## PFD6 – Probable prefoldin subunit 6, Plasmodium falciparum [Q8I3Y6]

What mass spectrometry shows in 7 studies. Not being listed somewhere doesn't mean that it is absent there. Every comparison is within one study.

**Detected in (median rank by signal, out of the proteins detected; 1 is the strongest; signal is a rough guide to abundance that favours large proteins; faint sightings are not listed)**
ookinetes; #320 of 1400 (1 study)
stage V gametocytes; #440 of 2300 (1 study)
gametocytes; #580 of 3300 (2 studies, 270 to 890)
asexual blood stage (Plasmodium falciparum with Homo sapiens); #800 of 5900 (1 study)
cultured cells; #660 of 3800 (2 studies, 390 to 940)

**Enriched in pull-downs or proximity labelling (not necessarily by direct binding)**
PfSAMS-GFP-BirA pull-down vs wild-type NF54 control pull-down — streptavidin pull-downs from schizont-stage Plasmodium falciparum NF54 parasites cultured in human erythrocytes — 3× (n=3)